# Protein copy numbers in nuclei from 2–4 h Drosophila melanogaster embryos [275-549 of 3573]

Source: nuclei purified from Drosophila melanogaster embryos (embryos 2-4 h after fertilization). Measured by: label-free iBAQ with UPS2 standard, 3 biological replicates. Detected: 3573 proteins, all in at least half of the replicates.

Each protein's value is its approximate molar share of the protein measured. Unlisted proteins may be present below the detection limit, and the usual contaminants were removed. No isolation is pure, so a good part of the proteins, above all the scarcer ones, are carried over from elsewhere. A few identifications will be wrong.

| Rank | Gene name | Protein | Amount (ppm) |
| --- | --- | --- | --- |
| 275 | Ars2 | Serrate RNA effector molecule homolog | 480 |
| 276 | Dref | DNA replication-related element factor, isoform A | 480 |
| 277 | Nup154 | Nuclear pore complex protein Nup154 | 480 |
| 278 | eIF3h | Eukaryotic translation initiation factor 3 subunit H | 470 |
| 279 | eIF3i | Eukaryotic translation initiation factor 3 subunit I | 470 |
| 280 | Prp8 | Pre-mRNA processing factor 8 | 470 |
| 281 | Bin1 | Histone deacetylase complex subunit SAP18 | 470 |
| 282 | Sps1 | Inactive selenide, water dikinase-like protein | 460 |
| 283 | jigr1 | Jing interacting gene regulatory 1, isoform A | 460 |
| 284 | Nap1 | LD21576p | 460 |
| 285 | Acf | ATP-dependent chromatin assembly factor large subunit | 460 |
| 286 | lig | Protein lingerer | 450 |
| 287 | e(r) | Protein enhancer of rudimentary | 450 |
| 288 | Hpr1 | Hpr1 | 450 |
| 289 | Nup160 | Nuclear pore complex protein Nup160 homolog | 450 |
| 290 | Fmr1 | Fmr1, isoform G | 450 |
| 291 | Mad1 | FI09619p | 450 |
| 292 | CG1307 | Probable peptidyl-tRNA hydrolase 2 | 450 |
| 293 | Hsp83 | Heat shock protein 83 | 450 |
| 294 | Chro | SD06626p | 440 |
| 295 | Klp61F | Kinesin-like protein Klp61F | 440 |
| 296 | Mic10b | MICOS complex subunit MIC10 | 440 |
| 297 | MEP-1 | MEP-1, isoform A | 430 |
| 298 | CG12702-RA | CG12702, isoform A | 430 |
| 299 | P15559ups | NQO1_HUMAN_UPS NAD(P)H dehydrogenase [quinone] 1 (Chain 2-274) | 430 |
| 300 | eIF3a | Eukaryotic translation initiation factor 3 subunit A | 430 |
| 301 | Sf3b3 | Splicing factor 3B subunit 3 | 430 |
| 302 | Rrp5 | rRNA biogenesis protein RRP5 | 430 |
| 303 | eIF3f1 | Eukaryotic translation initiation factor 3 subunit F-1 | 430 |
| 304 | CkIalpha | Casein kinase I isoform alpha | 420 |
| 305 | eIF3k | Eukaryotic translation initiation factor 3 subunit K | 420 |
| 306 | eIF3m | Eukaryotic translation initiation factor 3 subunit M | 420 |
| 307 | Mi-2 | Chromodomain-helicase-DNA-binding protein Mi-2 homolog | 420 |
| 308 | Dmel\CG9577 | Delta(3,5)-Delta(2,4)-dienoyl-CoA isomerase, mitochondrial | 420 |
| 309 | l(1)G0320 | Translocon-associated protein subunit alpha | 420 |
| 310 | Rif1 | Telomere-associated protein RIF1 | 420 |
| 311 | snRNP-U1-C | U1 small nuclear ribonucleoprotein C | 420 |
| 312 | CG7946 | CG7946, isoform A | 420 |
| 313 | Sf3a1 | Splicing factor 3A subunit 1 | 420 |
| 314 | mod(mdg4) | Modifier of mdg4 | 420 |
| 315 | und | Methionine aminopeptidase 2 | 420 |
| 316 | Bap60 | Brahma-associated protein of 60 kDa | 410 |
| 317 | CG10077 | CG10077, isoform D | 410 |
| 318 | CG2396 | FI03455p | 410 |
| 319 | MED30 | Mediator of RNA polymerase II transcription subunit 30 | 410 |
| 320 | fon | CG15825-PB, isoform B | 410 |
| 321 | HnRNP-K | Heterogeneous nuclear ribonucleoprotein (HnRNP) | 410 |
| 322 | Imp | IGF-II mRNA-binding protein, isoform L | 400 |
| 323 | Saf-B | Scaffold attachment factor B, isoform B | 400 |
| 324 | Prp40 | LD24714p | 400 |
| 325 | wds | Protein will die slowly | 400 |
| 326 | eIF3b | Eukaryotic translation initiation factor 3 subunit B | 390 |
| 327 | baf | Barrier-to-autointegration factor | 390 |
| 328 | CG5787 | CG5787, isoform A | 390 |
| 329 | Polr2L | DNA-directed RNA polymerases I, II, and III subunit RPABC5 | 390 |
| 330 | eIF3l | Eukaryotic translation initiation factor 3 subunit L | 390 |
| 331 | mad2 | Mitotic spindle assembly checkpoint protein MAD2A | 380 |
| 332 | eIF3e | Eukaryotic translation initiation factor 3 subunit E | 380 |
| 333 | feo | Fascetto | 380 |
| 334 | Eaf6 | Chromatin modification-related protein MEAF6 | 380 |
| 335 | ebi | F-box-like/WD repeat-containing protein ebi | 380 |
| 336 | eIF2gamma | Eukaryotic translation initiation factor 2 subunit 3 | 380 |
| 337 | 128up | Guanylate binding protein 128up | 380 |
| 338 | mars | Guanylate kinase-associated protein mars | 380 |
| 339 | Det | Deterin | 380 |
| 340 | Wdr82 | WD repeat-containing protein 82 | 380 |
| 341 | Tim13 |  | 370 |
| 342 | Aladin | Aladin | 370 |
| 343 | mbf1 | Multiprotein Bridging Factor 1 | 370 |
| 344 | RpL14 | Large ribosomal subunit protein eL14 | 370 |
| 345 | Hrb98DE-RE | RE34829p | 370 |
| 346 | BEAF-32 | Boundary element associated factor | 370 |
| 347 | CG5903 | CG5903, isoform A | 370 |
| 348 | CG7920 | CG7920, isoform A | 370 |
| 349 | Snr1 | GH08712p | 370 |
| 350 | mago | Protein mago nashi | 370 |
| 351 | blw | ATP synthase subunit alpha, mitochondrial | 360 |
| 352 | qkr58E-1 | GH05812p | 360 |
| 353 | Cbp80 | Nuclear cap-binding protein subunit 1 | 360 |
| 354 | BcDNA.LD23634 | BcDNA.LD23634 | 360 |
| 355 | CG3605 | CG3605, isoform A | 360 |
| 356 | brm | ATP-dependent helicase brm | 360 |
| 357 | l(1)10Bb | Protein BUD31 homolog | 360 |
| 358 | noi | Splicing factor 3A subunit 3 | 360 |
| 359 | borr | Borealin | 350 |
| 360 | Hrb27C | Heterogeneous nuclear ribonucleoprotein 27C | 350 |
| 361 | Dlc90F | Dynein light chain Tctex-type | 350 |
| 362 | Nopp140 | Nopp140, isoform E | 350 |
| 363 | CG8397-RA | MIP03690p | 350 |
| 364 | atms | Antimeros, isoform A | 340 |
| 365 | CG17556-RA | CG3678, isoform A | 340 |
| 366 | aurB | Aurora kinase B | 340 |
| 367 | eIF3g1 | Eukaryotic translation initiation factor 3 subunit G-1 | 340 |
| 368 | eIF4G | Eukaryotic translation initiation factor 4G, isoform B | 340 |
| 369 | Top1 | DNA topoisomerase 1 | 340 |
| 370 | tho2 | THO complex subunit 2 | 340 |
| 371 | fit | Female-specific independent of transformer | 340 |
| 372 | BCL7-like | BCL7-like | 340 |
| 373 | snRNP-U1-70K | U1 small nuclear ribonucleoprotein 70 kDa | 340 |
| 374 | Hsp26 | Heat shock protein 26 | 340 |
| 375 | CG2807 | CG2807, isoform A | 330 |
| 376 | Ndf | Cytokine-like nuclear factor N-PAC | 330 |
| 377 | Hrb87F | Heterogeneous nuclear ribonucleoprotein 87F | 330 |
| 378 | thoc6 | THO complex subunit 6 | 330 |
| 379 | EMC4 | ER membrane protein complex subunit 4 | 330 |
| 380 | asf1 | Histone chaperone asf1 | 320 |
| 381 | CG32441 | CG32441, isoform D | 320 |
| 382 | DIP1 | Disco interacting protein isoform TO67 | 320 |
| 383 | tex | FI07663p | 320 |
| 384 | vers | LD20590p | 320 |
| 385 | EMC1 | CG2943, isoform A | 320 |
| 386 | CG9281 | CG9281, isoform B | 320 |
| 387 | piwi | Protein piwi | 320 |
| 388 | Polr2K | DNA-directed RNA polymerases I, II, and III subunit RPABC4 | 320 |
| 389 | Dmel\CG13217 | RE32413p | 310 |
| 390 | Cp190 | Centrosome-associated zinc finger protein Cp190 | 310 |
| 391 | LSm-4-RB | CG17768, isoform B | 310 |
| 392 | Prp6 | Pre-mRNA-processing factor 6 | 310 |
| 393 | U2af50 | Splicing factor U2AF 50 kDa subunit | 310 |
| 394 | CG7461 | CG7461, isoform B | 310 |
| 395 | RAF2 | LD37257p | 310 |
| 396 | Incenp | Inner centromere protein, isoform A | 310 |
| 397 | EMC8-9 | ER membrane protein complex subunit 8/9 homolog | 310 |
| 398 | Dmel\CG6937 | RRM domain-containing protein | 310 |
| 399 | TfIIA-L | Transcription initiation factor IIA subunit 1 | 310 |
| 400 | EMC5 | Membrane magnesium transporter | 310 |
| 401 | Doa | Darkener of apricot, isoform N | 310 |
| 402 | apolpp | Apolipophorins | 300 |
| 403 | CG6543 | CG6543, isoform A | 300 |
| 404 | Dmel\CG12909 | CG12909 protein | 300 |
| 405 | Septin2 | Septin-2 | 300 |
| 406 | Dmel\CG9344 | U6 snRNA-associated Sm-like protein LSm6 | 300 |
| 407 | Nup93-2 | Nuclear pore protein | 300 |
| 408 | Septin1 | Septin-1 | 300 |
| 409 | pnut | Protein peanut | 300 |
| 410 | anon-37B-2 | Calcium load-activated calcium channel | 300 |
| 411 | BCAS2 | BCAS2 ortholog | 300 |
| 412 | BEST:LD13441 | CG14478, isoform A | 300 |
| 413 | Sf3a2 | Splicing factor 3A subunit 2 | 300 |
| 414 | CG5641 | Interleukin enhancer-binding factor 2 homolog | 300 |
| 415 | Dlst | Dihydrolipoyllysine-residue succinyltransferase component of 2-oxoglutarate dehydrogenase complex, mitochondrial | 300 |
| 416 | Lsm12a | LSM12 homolog A | 300 |
| 417 | RpL7-like | IP16805p | 300 |
| 418 | eIF3d1 | Eukaryotic translation initiation factor 3 subunit D-1 | 300 |
| 419 | swm | Zinc finger protein swm | 290 |
| 420 | RpS21 | Small ribosomal subunit protein eS21 | 290 |
| 421 | eIF3c | Eukaryotic translation initiation factor 3 subunit C | 290 |
| 422 | su(f) | Protein suppressor of forked | 290 |
| 423 | pds5 | Pds5, isoform A | 290 |
| 424 | CstF50 | Cleavage stimulation factor subunit 1 | 290 |
| 425 | retn | Protein dead ringer | 290 |
| 426 | thoc5 | THO complex subunit 5 | 290 |
| 427 | lok | Ovarian-specific serine/threonine-protein kinase Lok | 280 |
| 428 | Pabp2 | Polyadenylate-binding protein 2 | 280 |
| 429 | Ski8 | Uncharacterized protein | 280 |
| 430 | yps | LD37574p | 280 |
| 431 | lost | LD30155p | 280 |
| 432 | CG8635 | Zinc finger CCCH domain-containing protein 15 homolog | 280 |
| 433 | M1BP | LD30467p | 280 |
| 434 | UQCR-C1 | CG3731, isoform A | 280 |
| 435 | SC35 | CG5442-PB, isoform B | 280 |
| 436 | CG17266 | Peptidyl-prolyl cis-trans isomerase | 280 |
| 437 | Caf1-105 | Chromatin assembly factor-1 p105 subunit | 280 |
| 438 | DCP1 | Decapping protein 1, isoform A | 280 |
| 439 | Tango4 | Pleiotropic regulator 1 | 280 |
| 440 | Pp2A-29B | Serine/threonine-protein phosphatase PP2A 65 kDa regulatory subunit | 280 |
| 441 | tsu | RNA-binding protein 8A | 280 |
| 442 | Taf9 | Transcription initiation factor TFIID subunit 9 | 280 |
| 443 | CG5181 | SOSS complex subunit B homolog | 280 |
| 444 | Hsp27 | Heat shock protein 27 | 280 |
| 445 | Su(var)3-7 | Protein suppressor of variegation 3-7 | 280 |
| 446 | insv | Protein insensitive | 270 |
| 447 | caz | RNA-binding protein cabeza | 270 |
| 448 | CG2469 | CG2469, isoform A | 270 |
| 449 | Polr2G | DNA-directed RNA polymerase II subunit RPB7 | 270 |
| 450 | lola-RE | MIP27406p | 270 |
| 451 | Tlk | Tousled-like kinase, isoform G | 270 |
| 452 | Hcf | Host cell factor | 270 |
| 453 | Dmel\CG18259 | FI13061p | 270 |
| 454 | glo | AT27789p | 270 |
| 455 | tacc | Transforming acidic coiled-coil protein, isoform J | 270 |
| 456 | UQCR-C2 | AT02348p | 270 |
| 457 | Parp | Poly [ADP-ribose] polymerase | 270 |
| 458 | WRNexo | 3'-5' exonuclease | 270 |
| 459 | indra | Zinc finger protein indra | 270 |
| 460 | Alsin2 | Putative RNA-binding protein Alsin2 | 270 |
| 461 | Nup214 | Nuclear pore complex protein Nup214 | 270 |
| 462 | LBR | Lamin-B receptor | 270 |
| 463 | eIF6 | Eukaryotic translation initiation factor 6 | 260 |
| 464 | Ostgamma | GH11935p | 260 |
| 465 | Polr2A | DNA-directed RNA polymerase II subunit RPB1 | 260 |
| 466 | Polr2B | DNA-directed RNA polymerase II subunit RPB2 | 260 |
| 467 | LSm3 | U6 snRNA-associated Sm-like protein LSm3 | 260 |
| 468 | Dmel\CG14712 | LD43047p | 260 |
| 469 | IntS3 | Integrator complex subunit 3 | 260 |
| 470 | Acn | Acinus, isoform A | 260 |
| 471 | CG1677 | CG1677, isoform D | 260 |
| 472 | Cyt-c1 | CG4769, isoform A | 260 |
| 473 | Phf5a | PHD finger-like domain-containing protein 5A | 260 |
| 474 | hyx | Hyrax | 260 |
| 475 | Kap-alpha3 | Karyopherin alpha 3 | 260 |
| 476 | Gdh | Glutamate dehydrogenase, mitochondrial | 260 |
| 477 | PCID2 | PCI domain-containing protein 2 homolog | 250 |
| 478 | CG7639 | SAM50-like protein CG7639 | 250 |
| 479 | Bap111 | DALAO protein | 250 |
| 480 | cathD | Cathepsin D | 250 |
| 481 | Caper | CG11266, isoform A | 250 |
| 482 | coil | Coilin | 250 |
| 483 | eIF-1A | Eukaryotic initiation factor 1A, isoform A | 250 |
| 484 | aurA | Aurora | 250 |
| 485 | Dhx15 | ATP-dependent RNA helicase DHX15 homolog | 250 |
| 486 | CG42724 | CG42724, isoform C | 250 |
| 487 | Rrp40 | Exosome complex component RRP40 | 240 |
| 488 | CG9231 | UPF0389 protein CG9231 | 240 |
| 489 | Dhrs4 | Dehydrogenase/reductase 4 | 240 |
| 490 | Dmel\CG10333 | Probable ATP-dependent RNA helicase DDX23 | 240 |
| 491 | Elys | Protein ELYS homolog | 240 |
| 492 | DMAP1 | DNA methyltransferase 1-associated protein 1 | 240 |
| 493 | Rsf1 | RNA-binding protein Rsf1 | 240 |
| 494 | Taf6 | Transcription initiation factor TFIID subunit 6 | 240 |
| 495 | MTA1-like | MTA1-like, isoform A | 240 |
| 496 | dod | Putative peptidyl-prolyl cis-trans isomerase dodo | 240 |
| 497 | Dmel\CG8545 | LD11307p | 240 |
| 498 | Grip84 | Gamma-tubulin complex component 2 homolog | 240 |
| 499 | CG4951 | Uncharacterized protein CG4951 | 240 |
| 500 | UQCR-6.4 | CG14482, isoform A | 240 |
| 501 | kuk | Kugelkern, isoform A | 240 |
| 502 | Rbp2 | CG4429-PC, isoform C | 240 |
| 503 | Orc1 | Origin recognition complex subunit 1 | 240 |
| 504 | Nup188 | Nucleoporin Nup188 | 240 |
| 505 | U4-U6-60K | SD09427p | 240 |
| 506 | EloC | Elongin C, isoform A | 240 |
| 507 | IntS15 | Integrator complex subunit 15 | 240 |
| 508 | polybromo | Polybromo | 240 |
| 509 | CG1371 | LD47325p | 230 |
| 510 | RnpS1 | LD23870p | 230 |
| 511 | Dsp1 | High mobility group protein DSP1 | 230 |
| 512 | deltaCOP | Coat protein (Coatomer) delta, isoform B | 230 |
| 513 | lat | Origin recognition complex subunit 3 | 230 |
| 514 | thoc7 | THO complex protein 7 | 230 |
| 515 | Dmel\CG10418 | U6 snRNA-associated Sm-like protein LSm2 | 230 |
| 516 | pic | DNA damage-binding protein 1 | 230 |
| 517 | eIF2alpha | Eukaryotic translation initiation factor 2 subunit 1 | 230 |
| 518 | CG18178 | CG18178, isoform A | 230 |
| 519 | Dp1 | Dodeca-satellite-binding protein 1, isoform A | 230 |
| 520 | pita | Zinc finger protein pita | 230 |
| 521 | mre11 | Double-strand break repair protein | 230 |
| 522 | eIF2beta | Eukaryotic translation initiation factor 2 subunit 2 | 230 |
| 523 | Polr2D | DNA-directed RNA polymerase II subunit Rpb4 | 220 |
| 524 | rad50 | DNA repair protein RAD50 | 220 |
| 525 | alphaCOP | Coatomer subunit alpha | 220 |
| 526 | mRpS5 | Mitochondrial ribosomal protein S5, isoform A | 220 |
| 527 | Caf1-180 | Chromatin assembly factor 1, p180 subunit | 220 |
| 528 | CG9775 | CG9775, isoform A | 220 |
| 529 | CycB3 | G2/mitotic-specific cyclin-B3 | 220 |
| 530 | Polr2J | DNA-directed RNA polymerase II subunit RPB11 | 220 |
| 531 | Pgam5 | Serine/threonine-protein phosphatase Pgam5, mitochondrial | 220 |
| 532 | CG31368 | CG31368, isoform C | 220 |
| 533 | Trf2 | CG18009-PD, isoform D | 220 |
| 534 | smid | Smallminded, isoform A | 220 |
| 535 | Zn72D | CG5215-PB, isoform B | 220 |
| 536 | Pitslre | Serine/threonine-protein kinase PITSLRE | 220 |
| 537 | Sf3b6 | Splicing factor 3B subunit 6 | 220 |
| 538 | mrn | Marionette | 220 |
| 539 | Bre1 | E3 ubiquitin-protein ligase Bre1 | 220 |
| 540 | c12.1 | Protein CWC15 homolog | 220 |
| 541 | heph | Hephaestus, isoform Z | 220 |
| 542 | eIF5B-RB | LD42524p1 | 220 |
| 543 | scra | Anillin | 220 |
| 544 | SkpA | EG:115C2.4 protein | 220 |
| 545 | MED4 | Mediator of RNA polymerase II transcription subunit 4 | 220 |
| 546 | Spt6 | Transcription elongation factor SPT6 | 210 |
| 547 | ytr | U4/U6.U5 small nuclear ribonucleoprotein 27 kDa protein | 210 |
| 548 | Polr2C | DNA-directed RNA polymerase II subunit RPB3 | 210 |
| 549 | Chc | Clathrin heavy chain | 210 |